# LOC101664700 Uncharacterized protein in Triticum aestivum [A0A3B5Z2T1]

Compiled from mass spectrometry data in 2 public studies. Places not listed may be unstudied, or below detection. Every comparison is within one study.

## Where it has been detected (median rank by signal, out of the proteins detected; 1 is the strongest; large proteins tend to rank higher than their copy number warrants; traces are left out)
- root | no. 1800 of 6100 (1 study)
- leaf | no. 2800 of 4100 (1 study)

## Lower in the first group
- leaves of hydroponically grown wheat seedlings (cultivar Leningradskaya 6); drought (20% PEG-6000, 8 days) vs control: 1.9× (n=3)